Title: Gallus gallus Ornithine--oxo-acid aminotransferase (OAT)

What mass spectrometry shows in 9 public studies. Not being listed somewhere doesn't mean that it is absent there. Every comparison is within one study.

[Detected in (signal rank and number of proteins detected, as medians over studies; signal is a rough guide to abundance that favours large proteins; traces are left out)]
- brain	rank 820 of 6300 (1 study)
- chondrogenic micromass culture	rank 900 of 5900 (1 study)
- DT40 cells	rank 860 of 5100 (2 studies, 470 to 1200)
- liver	rank 790 of 3300 (2 studies, 350 to 1200)
- midbrain	rank 1800 of 5800 (1 study)
- bursa of Fabricius (Gallus gallus with Reticuloendotheliosis virus)	rank 2100 of 5600 (1 study)

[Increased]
- day 15 vs day 1 of chondrogenic culture — chondrogenic micromass cultures from chicken embryonic limb bud chondroprogenitor cells — 2.6× (n=3)
- day 6 vs day 1 of chondrogenic culture — chondrogenic micromass cultures from chicken embryonic limb bud chondroprogenitor cells — 2× (n=3)

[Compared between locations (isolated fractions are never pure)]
- migrasomes (trypsin) vs cell body — Gallus gallus embryo cells — 1.7× higher (n=2)